== Drosophila melanogaster CT11439, Leucine-rich repeat-containing protein 59 [Q9VT05] ==

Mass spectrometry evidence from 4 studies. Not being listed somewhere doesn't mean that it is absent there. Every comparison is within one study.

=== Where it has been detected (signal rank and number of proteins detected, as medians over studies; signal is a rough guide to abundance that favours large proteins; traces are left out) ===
- prepupa [#510 of 6900 (1 study)]
- larva [#1900 of 5100 (2 studies, 1700 to 2200)]
- testis [#2800 of 5700 (1 study)]

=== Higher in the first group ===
- POLγ exonuclease-deficient mtDNA mutator vs tamas wild-type control, in fat body of third instar Drosophila melanogaster larvae: 12x (n=4)

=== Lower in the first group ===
- P. entomophila infection (16 h) vs uninfected, in dissected guts of adult female Drosophila melanogaster: 2.4x (n=5)